Title: yicC (Endoribonuclease YicC), Escherichia coli

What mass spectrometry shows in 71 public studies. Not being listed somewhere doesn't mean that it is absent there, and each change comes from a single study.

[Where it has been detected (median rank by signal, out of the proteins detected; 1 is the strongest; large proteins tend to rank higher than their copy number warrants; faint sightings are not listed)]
• cultured cells (Escherichia coli with Escherichia virus T7); rank 400 of 2700 (1 study)
• biofilm; rank 440 of 2100 (2 studies, 420 to 460)
• cultured cells (Escherichia coli with Escherichia phage hildybeyeler); rank 550 of 2400 (1 study)
• cultured cells; rank 490 of 1700 (62 studies, middle half 400 to 590)
• cultured cells (Escherichia coli with Piromyces finnis); rank 470 of 1600 (1 study)
• adhered cells; rank 390 of 1000 (1 study)
• cultured cells (Escherichia coli with Eggerthella lenta); rank 440 of 1300 (1 study)
• SNU-C5 cells (Homo sapiens with Escherichia coli); rank 6200 of 9100 (1 study)

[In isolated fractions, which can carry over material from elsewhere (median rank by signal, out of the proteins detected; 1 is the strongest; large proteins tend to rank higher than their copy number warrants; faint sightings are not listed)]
• cultured cells, soluble high molecular weight fraction; rank 250 of 1800 (1 study)
• cultured cells, OOPS interphase; rank 230 of 1100 (1 study)
• cultured cells, insoluble fraction; rank 520 of 2200 (1 study)
• cultured cells, soluble fraction; rank 530 of 2100 (1 study)

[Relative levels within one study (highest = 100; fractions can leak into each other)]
• fractions of cultured cells: Tris-soluble fraction 100

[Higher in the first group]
• early stationary phase vs exponential phase, in OOPS interphase (protein-RNA adducts) from UV-cross-linked Escherichia coli K-12 DH5α cells grown in M9LB medium: 1.3× (n=3)
• glucose plus casamino acids vs glucose only, strain LY177, in Escherichia coli cells grown in M9 minimal medium: 1.6× (n=3)
• EPEC-0 infection (2 h) vs uninfected, in human SNU-C5 colorectal cancer cells: 3.4× (n=2)
• EPEC-1 infection (2 h) vs uninfected, in human SNU-C5 colorectal cancer cells: 14× (n=2)
• EPEC-2 infection (2 h) vs uninfected, in human SNU-C5 colorectal cancer cells: 13× (n=2)
• EPEC-1 TirAA infection (2 h) vs uninfected, in human SNU-C5 colorectal cancer cells: 18× (n=2)

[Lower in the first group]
• sdsR deletion vs wild type, in Escherichia coli K-12 MG1655 cells grown in Gutnick minimal medium and nitrogen-starved for 24 h: 1.6× (n=3)
• stationary phase (22 h) vs exponential phase (3 h), in Escherichia coli BLR(DE3) cells grown in Luria Bertani broth: 2.5× (n=5)

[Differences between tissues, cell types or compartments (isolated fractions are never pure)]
• Tris/Triton X-100-soluble fraction vs Tris-soluble fraction, in Escherichia coli K-12 MG1655 cells grown in LB to early stationary phase: quantified only in Tris-soluble (n=3)
• outer membrane vesicles vs parent whole bacteria, in Escherichia coli cultured cells: 12× lower (n=3)